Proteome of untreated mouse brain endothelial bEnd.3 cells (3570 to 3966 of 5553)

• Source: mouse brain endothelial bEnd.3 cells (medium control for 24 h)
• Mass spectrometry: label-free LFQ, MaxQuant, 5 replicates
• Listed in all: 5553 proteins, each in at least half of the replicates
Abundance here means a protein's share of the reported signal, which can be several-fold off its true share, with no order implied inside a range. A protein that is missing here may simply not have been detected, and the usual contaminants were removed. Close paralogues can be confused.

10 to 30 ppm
gene_name	accession	protein_name
Abcd4	O89016	Lysosomal cobalamin transporter ABCD4
Abhd4	Q8VD66	(Lyso)-N-acylphosphatidylethanolamine lipase
Abitram	Q80ZQ9	Protein Abitram
Acbd5	Q5XG73	Acyl-CoA-binding domain-containing protein 5
Adam17	Q9Z0F8	Disintegrin and metalloproteinase domain-containing protein 17
Adar	Q99MU3	Double-stranded RNA-specific adenosine deaminase
Adck1	Q9D0L4	AarF domain-containing protein kinase 1
Adgre5	Q9Z0M6	Adhesion G protein-coupled receptor E5
Afap1l1	Q8BZI0	Actin filament-associated protein 1-like 1
Agfg2	Q80WC7	Arf-GAP domain and FG repeat-containing protein 2
Aida	Q8C4Q6	Axin interactor, dorsalization-associated protein
Ak4	Q9WUR9	Adenylate kinase 4, mitochondrial
Akr1b10	G5E895	aldose reductase
Aldh1b1	Q9CZS1	Aldehyde dehydrogenase X, mitochondrial
Aldh7a1	Q9DBF1	Alpha-aminoadipic semialdehyde dehydrogenase
Als2cl	Q60I26	ALS2 C-terminal-like protein
Amfr	Q9R049	E3 ubiquitin-protein ligase AMFR
Angel2	Q8K1C0	Protein angel homolog 2
Ankib1	Q6ZPS6	Ankyrin repeat and IBR domain-containing protein 1
Ankrd28	Q505D1	Serine/threonine-protein phosphatase 6 regulatory ankyrin repeat subunit A
Anks1a	P59672	Ankyrin repeat and SAM domain-containing protein 1A
Ap1s2	Q9DB50	AP-1 complex subunit sigma-2
Aplp2	Q06335	Amyloid beta precursor like protein 2
Appl1	Q8K3H0	DCC-interacting protein 13-alpha
Arap1	Q4LDD4	Arf-GAP with Rho-GAP domain, ANK repeat and PH domain-containing protein 1
Arhgap23	Q69ZH9	Rho GTPase-activating protein 23
Arhgef10l/Arhgef10	A2AWP8	Rho guanine nucleotide exchange factor 10-like protein
Arid1a	A2BH40	AT-rich interactive domain-containing protein 1A
Arl2bp	Q9D385	ADP-ribosylation factor-like protein 2-binding protein
Armcx1	Q9CX83	Armadillo repeat-containing X-linked protein 1
Ascc2	Q91WR3	Activating signal cointegrator 1 complex subunit 2
Aspscr1	Q8VBT9	Tether containing UBX domain for GLUT4
Atg4b	Q8BGE6	Cysteine protease ATG4B
Atg5	Q99J83	Autophagy protein 5
Atl1	Q8BH66	Atlastin-1
Atp6ap2	Q9CYN9	Renin receptor
Atpaf1	Q811I0	ATP synthase mitochondrial F1 complex assembly factor 1
Atpaf2	Q91YY4	ATP synthase mitochondrial F1 complex assembly factor 2
B3gat3	P58158	Galactosylgalactosylxylosylprotein 3-beta-glucuronosyltransferase 3
B3glct	Q8BHT6	Beta-1,3-glucosyltransferase
Bag2	Q91YN9	BAG family molecular chaperone regulator 2
Bak1	O08734	Bcl-2 homologous antagonist/killer
Bcas3	Q8CCN5	BCAS3 microtubule associated cell migration factor
Bid	P70444	BH3-interacting domain death agonist
Bloc1s2	Q9CWG9	Biogenesis of lysosome-related organelles complex 1 subunit 2
Bloc1s4	Q8VED2	Biogenesis of lysosome-related organelles complex 1 subunit 4
Bloc1s5	Q8R015	Biogenesis of lysosome-related organelles complex 1 subunit 5
Casp6	O08738	Caspase-6
Cc2d1b	Q8BRN9	Coiled-coil and C2 domain-containing protein 1B
Ccdc137	Q8R0K4	Coiled-coil domain-containing protein 137
Ccdc186	Q8C9S4	Coiled-coil domain-containing protein 186
Ccdc50	Q810U5	Coiled-coil domain-containing protein 50
Ccdc85b	Q6PDY0	Coiled-coil domain-containing protein 85B
Ccdc90b	Q8C3X2	Coiled-coil domain-containing protein 90B, mitochondrial
Ccnl1	Q52KE7	Cyclin-L1
Cd1d2/Cd1d1	P11610	Antigen-presenting glycoprotein CD1d2
Cdc123	Q8CII2	Translation initiation factor eIF2 assembly protein
Cdc27	A2A6Q5	Cell division cycle protein 27 homolog
Cdk9	Q99J95	Cyclin-dependent kinase 9
Cfap20	Q8BTU1	Cilia- and flagella-associated protein 20
Champ1	Q8K327	Chromosome alignment-maintaining phosphoprotein 1
Chchd6	Q91VN4	MICOS complex subunit Mic25
Chmp1a	Q921W0	Charged multivesicular body protein 1a
Cks2	P56390	Cyclin-dependent kinases regulatory subunit 2
Clybl	Q8R4N0	Citramalyl-CoA lyase, mitochondrial
Cnot10	Q8BH15	CCR4-NOT transcription complex subunit 10
Cnot11	Q9CWN7	CCR4-NOT transcription complex subunit 11
Cnp	P16330	2',3'-cyclic-nucleotide 3'-phosphodiesterase
Coa7	Q921H9	Cytochrome c oxidase assembly factor 7
Commd10	Q8JZY2	COMM domain-containing protein 10
Commd7	Q8BG94	COMM domain-containing protein 7
Coq3	Q8BMS4	Ubiquinone biosynthesis O-methyltransferase, mitochondrial
Coq5	Q9CXI0	2-methoxy-6-polyprenyl-1,4-benzoquinol methylase, mitochondrial
Crebbp	P45481	Histone lysine acetyltransferase CREBBP
Crot	Q9DC50	Peroxisomal carnitine O-octanoyltransferase
Csgalnact1	Q8BJQ9	Chondroitin sulfate N-acetylgalactosaminyltransferase 1
Csnk1g1	Q8BTH8	Casein kinase I isoform gamma-1
Ctdp1	Q7TSG2	RNA polymerase II subunit A C-terminal domain phosphatase
Custos	Q3UY34	Protein CUSTOS
Cwc27	Q3TKY6	Spliceosome-associated protein CWC27 homolog
Cyld	Q80TQ2	Ubiquitin carboxyl-terminal hydrolase CYLD
Cyth4	Q80YW0	Cytohesin-4
D2hgdh	Q8CIM3	D-2-hydroxyglutarate dehydrogenase, mitochondrial
Dcaf13	Q6PAC3	DDB1- and CUL4-associated factor 13
Dcun1d5	Q9CXV9	DCN1-like protein 5
Dda1	Q9D9Z5	DET1- and DDB1-associated protein 1
Dera	Q91YP3	Deoxyribose-phosphate aldolase
Dgkh	D3YXJ0	Diacylglycerol kinase eta
Dhrs7	Q9CXR1	Dehydrogenase/reductase SDR family member 7
Dhx16	G3X8X0	Pre-mRNA-splicing factor ATP-dependent RNA helicase DHX16
Dhx37	Q6NZL1	DEAH (Asp-Glu-Ala-His) box polypeptide 37
Dhx57	Q6P5D3	Putative ATP-dependent RNA helicase DHX57
Dlgap4	B1AZP2	Disks large-associated protein 4
Dnajc24	Q91ZF0	DnaJ homolog subfamily C member 24
Dohh	Q99LN9	Deoxyhypusine hydroxylase
Dok1	P97465	Docking protein 1
Dpm3	Q9D1Q4	Dolichol-phosphate mannosyltransferase subunit 3
Eed	Q921E6	Polycomb protein EED
Ei24	Q61070	Etoposide-induced protein 2.4
Eif2s3y	Q9Z0N2	Eukaryotic translation initiation factor 2 subunit 3, Y-linked
Eloa	Q8CB77	Elongin-A
Eml5	Q8BQM8	Echinoderm microtubule-associated protein-like 5
Erbin	Q80TH2	Erbin
Ergic2	Q9CR89	Endoplasmic reticulum-Golgi intermediate compartment protein 2
Ergic3	Q9CQE7	Endoplasmic reticulum-Golgi intermediate compartment protein 3
Esf1	Q3V1V3	ESF1 homolog
Fadd	Q61160	FAS-associated death domain protein
Fam114a1	Q9D281	Protein Noxp20
Fam120c	Q8C3F2	Constitutive coactivator of PPAR-gamma-like protein 2
Fam76b	Q80XP8	Protein FAM76B
Farp1	F8VPU2	FERM, ARHGEF and pleckstrin domain-containing protein 1
Fbln5	Q9WVH9	Fibulin-5
Fchsd2	Q3USJ8	F-BAR and double SH3 domains protein 2
Fes	P16879	Tyrosine-protein kinase Fes/Fps
Fhip2a	Q8CDM8	FHF complex subunit HOOK interacting protein 2A
Fndc3a	Q8BX90	Fibronectin type-III domain-containing protein 3A
Foxk1	P42128	Forkhead box protein K1
Foxo1	Q9R1E0	Forkhead box protein O1
Foxp1	P58462	Forkhead box protein P1
Fth1	P09528	Ferritin heavy chain
Galnt4	O08832	Polypeptide N-acetylgalactosaminyltransferase 4
Gcdh	Q60759	Glutaryl-CoA dehydrogenase, mitochondrial
Gfod1	Q3UHD2	Glucose-fructose oxidoreductase domain-containing protein 1
Gimap5/Gimap3	Q8BWF2	GTPase IMAP family member 5
Gm56451	A0A338P6I9	Predicted gene, 56451
Gnai3	Q9DC51	Guanine nucleotide-binding protein G(i) subunit alpha-3
Gphn	Q8BUV3	Gephyrin
Grap	Q9CX99	GRB2-related adapter protein
Grn	P28798	Progranulin
Gtf3c3	Q3TMP1	General transcription factor IIIC, polypeptide 3
Gtf3c4	Q8BMQ2	General transcription factor 3C polypeptide 4
Hao2	Q9NYQ2	2-Hydroxyacid oxidase 2
Hdac6	Q9Z2V5	Protein deacetylase HDAC6
Hdhd5	Q91WM2	Haloacid dehalogenase-like hydrolase domain-containing 5
Hells	Q60848	Lymphocyte-specific helicase
Hint3	Q9CPS6	Adenosine 5'-monophosphoramidase HINT3
Hs2st1	Q8R3H7	Heparan sulfate 2-O-sulfotransferase 1
Hscb	Q8K3A0	Iron-sulfur cluster co-chaperone protein HscB
Hsd3b7	Q9EQC1	3 beta-hydroxysteroid dehydrogenase type 7
Hsdl1	Q8BTX9	Inactive hydroxysteroid dehydrogenase-like protein 1
Hspbp1	Q99P31	Hsp70-binding protein 1
Ica1	P97411	Islet cell autoantigen 1
Ifit2	Q64112	Interferon-induced protein with tetratricopeptide repeats 2
Ifit3	Q64345	Interferon-induced protein with tetratricopeptide repeats 3
Inpp5a	Q7TNC9	Inositol polyphosphate-5-phosphatase A
Ints14	Q8R3P6	Integrator complex subunit 14
Ints5	Q8CHT3	Integrator complex subunit 5
Irf2bpl	Q8K3X4	Probable E3 ubiquitin-protein ligase IRF2BPL
Isy1	Q69ZQ2	Pre-mRNA-splicing factor ISY1 homolog
Itm2b	O89051	Integral membrane protein 2B
Iws1	Q8C1D8	Protein IWS1 homolog
Jagn1	Q5XKN4	Protein jagunal homolog 1
Jam3	Q9D8B7	Junctional adhesion molecule C
Jund	P15066	Transcription factor JunD
Kdr	P35918	Vascular endothelial growth factor receptor 2
Kiaa0513	Q8R0A7	Uncharacterized protein KIAA0513
Kif23	E9Q5G3	Kinesin-like protein KIF23
Kifc1	Q9QWT9	Kinesin-like protein KIFC1
Klhl22	Q99JN2	Kelch-like protein 22
Lancl2	Q9JJK2	LanC-like protein 2
Lclat1	Q3UN02	Lysocardiolipin acyltransferase 1
Ldlr	P35951	Low-density lipoprotein receptor
Lgmn	O89017	Legumain
Limd2	Q8BGB5	LIM domain-containing protein 2
Lin7c	O88952	Protein lin-7 homolog C
Lipa	Q9Z0M5	Lysosomal acid lipase/cholesteryl ester hydrolase
Lrrc20	Q8CI70	Leucine-rich repeat-containing protein 20
Lrrfip2	Q91WK0	Leucine-rich repeat flightless-interacting protein 2
Lsm1	Q8VC85	U6 snRNA-associated Sm-like protein LSm1
Lyrm4	Q8K215	LYR motif-containing protein 4
Man2b1	O09159	Lysosomal alpha-mannosidase
Manbal	Q9D8X0	Protein MANBAL
Map3k11	Q80XI6	Mitogen-activated protein kinase kinase kinase 11
Map3k3	Q61084	Mitogen-activated protein kinase kinase kinase 3
Map3k7	Q62073	Mitogen-activated protein kinase kinase kinase 7
Map4k2	Q61161	Mitogen-activated protein kinase kinase kinase kinase 2
Mapk7	Q9WVS8	Mitogen-activated protein kinase 7
Mapk9	Q9WTU6	Mitogen-activated protein kinase 9
Mars2	Q499X9	Methionine--tRNA ligase, mitochondrial
Mccc1	Q99MR8	Methylcrotonoyl-CoA carboxylase subunit alpha, mitochondrial
Med1	Q925J9	Mediator of RNA polymerase II transcription subunit 1
Med14	A2ABV5	Mediator of RNA polymerase II transcription subunit 14
Mepce	Q8K3A9	7SK snRNA methylphosphate capping enzyme
Mettl13	Q91YR5	eEF1A lysine and N-terminal methyltransferase
Mettl26	Q9DCS2	Methyltransferase-like 26
Mettl3	Q8C3P7	N(6)-adenosine-methyltransferase catalytic subunit METTL3
Mfsd1	Q9DC37	Lysosomal dipeptide transporter MFSD1
Mgat5	Q8R4G6	Alpha-1,6-mannosylglycoprotein 6-beta-N-acetylglucosaminyltransferase A
Mib1	Q80SY4	E3 ubiquitin-protein ligase MIB1
Mlec	Q6ZQI3	Malectin
Mocs1	Q5RKZ7	Molybdenum cofactor biosynthesis protein 1
Morf4l2	Q9R0Q4	Mortality factor 4-like protein 2
Mpdz	Q8VBX6	Multiple PDZ domain protein
Mpv17	P19258	Mitochondrial inner membrane protein Mpv17
Mrpl14	Q9D1I6	Large ribosomal subunit protein uL14m
Mrpl18	Q9CQL5	Large ribosomal subunit protein uL18m
Mrpl21	Q9D1N9	Large ribosomal subunit protein bL21m
Mrpl27	Q99N92	Large ribosomal subunit protein bL27m
Mrpl33	Q9CQP0	Large ribosomal subunit protein bL33m
Mrpl48	Q8JZS9	Large ribosomal subunit protein mL48
Mrpl58	Q8R035	Large ribosomal subunit protein mL62
Mrps10	Q80ZK0	Small ribosomal subunit protein uS10m
Mrps14	Q9CR88	Small ribosomal subunit protein uS14m
Mrps16	Q9CPX7	Small ribosomal subunit protein bS16m
Mrps21	P58059	Small ribosomal subunit protein bS21m
Mrps25	Q9D125	Small ribosomal subunit protein mS25
Msi2	Q920Q6	RNA-binding protein Musashi homolog 2
Mt-Cyb	P00158	Cytochrome b
Mtcl2	E1U8D0	Microtubule cross-linking factor 2
Mtco1	P00397	Cytochrome c oxidase subunit 1
Mtif2	Q91YJ5	Translation initiation factor IF-2, mitochondrial
Mtmr10	Q7TPM9	Myotubularin-related protein 10
Mtnd1	P03888	NADH-ubiquinone oxidoreductase chain 1
Mtpap	Q9D0D3	Poly(A) RNA polymerase, mitochondrial
Mtss1	Q8R1S4	Protein MTSS 1
Myh6/Myh7	Q02566	Myosin-6
Naa40	Q8VE10	N-alpha-acetyltransferase 40
Nacc1	Q7TSZ8	Nucleus accumbens-associated protein 1
Napg	Q9CWZ7	Gamma-soluble NSF attachment protein
Nbeal2	Q6ZQA0	Neurobeachin-like protein 2
Ncapd3	Q6ZQK0	Condensin-2 complex subunit D3
Ndst1	Q3UHN9	Bifunctional heparan sulfate N-deacetylase/N-sulfotransferase 1
Ndufa11	Q9D8B4	NADH dehydrogenase [ubiquinone] 1 alpha subcomplex subunit 11
Ndufa12	Q7TMF3	NADH dehydrogenase [ubiquinone] 1 alpha subcomplex subunit 12
Ndufaf2	Q59J78	NADH dehydrogenase [ubiquinone] 1 alpha subcomplex assembly factor 2
Necap2	Q9D1J1	Adaptin ear-binding coat-associated protein 2
Nek2	O35942	Serine/threonine-protein kinase Nek2
Nelfe	P19426	Negative elongation factor E
Nemf	Q8CCP0	Ribosome quality control complex subunit NEMF
Nemp1	Q6ZQE4	Nuclear envelope integral membrane protein 1
Nfic	P70255	Nuclear factor 1 C-type
Ngly1	Q9JI78	Peptide-N(4)-(N-acetyl-beta-glucosaminyl)asparagine amidase
Nob1	Q8BW10	RNA-binding protein NOB1
Nol6	Q8R5K4	Nucleolar protein 6
Nol8	Q3UHX0	Nucleolar protein 8
Nptn	P97300	Neuroplastin
Nqo2	Q9JI75	Ribosyldihydronicotinamide dehydrogenase [quinone]
Nr2f2/Nr2f1	P43135	COUP transcription factor 2
Ntpcr	Q9CQA9	Cancer-related nucleoside-triphosphatase homolog
Nudt16l1	Q8VHN8	Tudor-interacting repair regulator protein
Oas1a	P11928	2'-5'-oligoadenylate synthase 1A
Opa3	Q505D7	Optic atrophy 3 protein homolog
Otulin	Q3UCV8	Ubiquitin thioesterase otulin
Pak1	O88643	Serine/threonine-protein kinase PAK 1
Pak4	Q8BTW9	Serine/threonine-protein kinase PAK 4
Parl	Q5XJY4	Presenilin-associated rhomboid-like protein, mitochondrial
Parp10	Q8CIE4	Protein mono-ADP-ribosyltransferase PARP10
Paxbp1	P58501	PAX3- and PAX7-binding protein 1
Pbk	Q9JJ78	Lymphokine-activated killer T-cell-originated protein kinase
Pcid2	Q8BFV2	PCI domain-containing protein 2
Pdcl	Q9DBX2	Phosducin-like protein
Pdk1	Q8BFP9	[Pyruvate dehydrogenase (acetyl-transferring)] kinase isozyme 1, mitochondrial
Pex11b	Q9Z210	Peroxisomal membrane protein 11B
Pgm3	Q9CYR6	Phosphoacetylglucosamine mutase
Phax	Q9JJT9	Phosphorylated adapter RNA export protein
Phf6	Q9D4J7	PHD finger protein 6
Pick1	E9QAC6	Galectin
Pik3r1	P26450	Phosphatidylinositol 3-kinase regulatory subunit alpha
Pkn3	Q8K045	Serine/threonine-protein kinase N3
Pla2g6	P97819	85/88 kDa calcium-independent phospholipase A2
Pld3	O35405	5'-3' exonuclease PLD3
Plpp3	Q99JY8	Phospholipid phosphatase 3
Pmm1	O35621	Phosphomannomutase 1
Pola1	P33609	DNA polymerase alpha catalytic subunit
Pola2	P33611	DNA polymerase alpha subunit B
Polr1e	Q8K202	DNA-directed RNA polymerase I subunit RPA49
Ppcs	Q8VDG5	Phosphopantothenate--cysteine ligase
Ppil2	Q9D787	RING-type E3 ubiquitin-protein ligase PPIL2
Ppip5k2	Q6ZQB6	Inositol hexakisphosphate and diphosphoinositol-pentakisphosphate kinase 2
Ppp2r5c	Q60996	Serine/threonine-protein phosphatase 2A 56 kDa regulatory subunit gamma isoform
Prim1	P20664	DNA primase small subunit
Prkd3	Q8K1Y2	Serine/threonine-protein kinase D3
Prkdc	P97313	DNA-dependent protein kinase catalytic subunit
Prune1	Q8BIW1	Exopolyphosphatase PRUNE1
Ptpn18	Q3V441	Protein tyrosine phosphatase, non-receptor type 18
Ptpn9	O35239	Tyrosine-protein phosphatase non-receptor type 9
Q9CRC3	Q9CRC3	UPF0235 protein C15orf40 homolog
Rab23	P35288	Ras-related protein Rab-23
Rab27a	Q9ERI2	Ras-related protein Rab-27A
Rabac1	Q9Z0S9	Prenylated Rab acceptor protein 1
Rabl6	Q5U3K5	Rab-like protein 6
Ralbp1	Q62172	RalA-binding protein 1
Ralgapa1	Q6GYP7	Ral GTPase-activating protein subunit alpha-1
Ralgapa2	A3KGS3	Ral GTPase-activating protein subunit alpha-2
Rap2a	Q80ZJ1	Ras-related protein Rap-2a
Rbm45	Q8BHN5	RNA-binding protein 45
Rbmx	Q9WV02	RNA-binding motif protein, X chromosome
Rcbtb2	Q99LJ7	RCC1 and BTB domain-containing protein 2
Rcor1	Q8CFE3	REST corepressor 1
Retreg3	Q9CQV4	Reticulophagy regulator 3
Rexo4	Q6PAQ4	RNA exonuclease 4
Rfc3	Q8R323	Replication factor C subunit 3
Rfc4	Q99J62	Replication factor C subunit 4
Rhot2	Q8JZN7	Mitochondrial Rho GTPase 2
Rilpl1	Q9JJC6	RILP-like protein 1
Riok1	Q922Q2	Serine/threonine-protein kinase RIO1
Riox1	Q9JJF3	Ribosomal oxygenase 1
Rmnd1	Q8CI78	Required for meiotic nuclear division protein 1 homolog
Rmnd5a	Q80YQ8	E3 ubiquitin-protein ligase RMND5A
Rnf31	Q924T7	E3 ubiquitin-protein ligase RNF31
Rnf7	Q9WTZ1	RING-box protein 2
Rpia	P47968	Ribose-5-phosphate isomerase
Rrm2	P11157	Ribonucleoside-diphosphate reductase subunit M2
Rrp8	Q9DB85	Ribosomal RNA-processing protein 8
Rtn4ip1	Q924D0	NAD(P)H oxidoreductase RTN4IP1, mitochondrial
Sardh	Q99LB7	Sarcosine dehydrogenase, mitochondrial
Sash1	P59808	SAM and SH3 domain-containing protein 1
Scaf8	Q6DID3	SR-related and CTD-associated factor 8
Senp7	Q8BUH8	Sentrin-specific protease 7
Septin5	Q9Z2Q6	Septin-5
Serhl	Q9EPB5	Serine hydrolase-like protein
Setd1a	E9PYH6	Histone-lysine N-methyltransferase SETD1A
Sf3b4	Q8QZY9	Splicing factor 3B subunit 4
Sipa1l2	Q80TE4	Signal-induced proliferation-associated 1-like protein 2
Slc12a9	Q99MR3	Solute carrier family 12 member 9
Slc16a1	P53986	Monocarboxylate transporter 1
Slc25a51	Q5HZI9	Mitochondrial nicotinamide adenine dinucleotide transporter SLC25A51
Slc35e1	Q8CD26	Solute carrier family 35 member E1
Slc39a11	Q8BWY7	Zinc transporter ZIP11
Slmap	Q3URD3	Sarcolemmal membrane-associated protein
Slu7	Q8BHJ9	Pre-mRNA-splicing factor SLU7
Smim12	Q78RX3	Small integral membrane protein 12
Smpd1	Q04519	Sphingomyelin phosphodiesterase
Sms	P97355	Spermine synthase
Smug1	Q6P5C5	Single-strand selective monofunctional uracil DNA glycosylase
Smurf2	A2A5Z6	E3 ubiquitin-protein ligase SMURF2
Snx17	Q8BVL3	Sorting nexin-17
Sos1	Q62245	Son of sevenless homolog 1
Sp1	O89090	Transcription factor Sp1
Srbd1	Q497V5	S1 RNA-binding domain-containing protein 1
Srd5a3	Q9WUP4	Polyprenal reductase
Stard13	Q923Q2	StAR-related lipid transfer protein 13
Strbp	Q91WM1	Spermatid perinuclear RNA-binding protein
Surf2	P09926	Surfeit locus protein 2
Suz12	Q80U70	Polycomb protein Suz12
Tap2	P36371	Antigen peptide transporter 2
Tarbp2	P97473	RISC-loading complex subunit TARBP2
Tatdn1	Q6P8M1	Deoxyribonuclease TATDN1
Tbc1d8b	A3KGB4	TBC1 domain family member 8B
Tbk1	Q9WUN2	Serine/threonine-protein kinase TBK1
Tcaf2	Q921K8	TRPM8 channel-associated factor 2
Tdp1	Q8BJ37	Tyrosyl-DNA phosphodiesterase 1
Tfip11	Q9ERA6	Tuftelin-interacting protein 11
Thoc7	Q7TMY4	THO complex subunit 7 homolog
Thsd1	Q9JM61	Thrombospondin type-1 domain-containing protein 1
Tigar	Q8BZA9	Fructose-2,6-bisphosphatase TIGAR
Timm10	P62073	Mitochondrial import inner membrane translocase subunit Tim10
Timmdc1	Q8BUY5	Complex I assembly factor TIMMDC1, mitochondrial
Tk1	P04184	Thymidine kinase, cytosolic
Tmed1	Q3V009	Transmembrane emp24 domain-containing protein 1
Tmem126a	Q9D8Y1	Transmembrane protein 126A
Tmem160	Q9D938	Transmembrane protein 160
Tmem209	Q8BRG8	Transmembrane protein 209
Tmem263	Q9DAM7	Transmembrane protein 263
Tmem30a	Q8VEK0	Cell cycle control protein 50A
Tmem70	Q921N7	Transmembrane protein 70, mitochondrial
Tnfrsf10b	Q9QZM4	Tumor necrosis factor receptor superfamily member 10B
Top3b	Q9Z321	DNA topoisomerase 3-beta-1
Tor2a	Q8R1J9	Torsin-2A
Tpbg	Q9Z0L0	Trophoblast glycoprotein
Tprkb	Q8QZZ7	EKC/KEOPS complex subunit Tprkb
Tram2	Q924Z5	Translocating chain-associated membrane protein 2
Trappc1	Q5NCF2	Trafficking protein particle complex subunit 1
Trim3	Q9R1R2	Tripartite motif-containing protein 3
Trmt10c	Q3UFY8	tRNA methyltransferase 10 homolog C
Tspan14	Q8QZY6	Tetraspanin-14
Tspan31	Q9CQ88	Tetraspanin-31
Ttc39b	Q8BYY4	Tetratricopeptide repeat protein 39B
Ubac2	Q8R1K1	Ubiquitin-associated domain-containing protein 2
Ube2f	Q9CY34	NEDD8-conjugating enzyme UBE2F
Ubl7	Q91W67	Ubiquitin-like protein 7
Uckl1	Q91YL3	Uridine-cytidine kinase-like 1
Uqcc2	Q9CQY6	Ubiquinol-cytochrome c reductase complex assembly factor 2
Urm1	Q9D2P4	Ubiquitin-related modifier 1
Vamp5	Q9Z2P8	Vesicle-associated membrane protein 5
Vamp7	P70280	Vesicle-associated membrane protein 7
Vars2	Q3U2A8	Valine--tRNA ligase, mitochondrial
Vma21	Q78T54	Vacuolar ATPase assembly integral membrane protein Vma21
Vps16	Q920Q4	Vacuolar protein sorting-associated protein 16 homolog
Vps37b	Q8R0J7	Vacuolar protein sorting-associated protein 37B
Vps4a	Q8VEJ9	Vacuolar protein sorting-associated protein 4A
Vsig10	D3YX43	V-set and immunoglobulin domain-containing protein 10
Wars2	Q9CYK1	Tryptophan--tRNA ligase, mitochondrial
Wdr33	Q8K4P0	pre-mRNA 3' end processing protein WDR33
Wdr45b	Q9CR39	WD repeat domain phosphoinositide-interacting protein 3
Wdr46	Q9Z0H1	WD repeat-containing protein 46
Wdr70	Q3TWF6	WD repeat-containing protein 70
Wls	Q6DID7	Protein wntless homolog
Xiap	Q60989	E3 ubiquitin-protein ligase XIAP
Xpnpep3	B7ZMP1	Xaa-Pro aminopeptidase 3
Xrcc1	Q60596	DNA repair protein XRCC1
Ythdc1	E9Q5K9	YTH domain-containing protein 1
Yy1/Yy2	Q00899	Transcriptional repressor protein YY1
Zbtb20	Q8K0L9	Zinc finger and BTB domain-containing protein 20
Zbtb7a	O88939	Zinc finger and BTB domain-containing protein 7A
Znf598	Q80YR4	E3 ubiquitin-protein ligase ZNF598
Zwilch	Q8R060	Protein zwilch homolog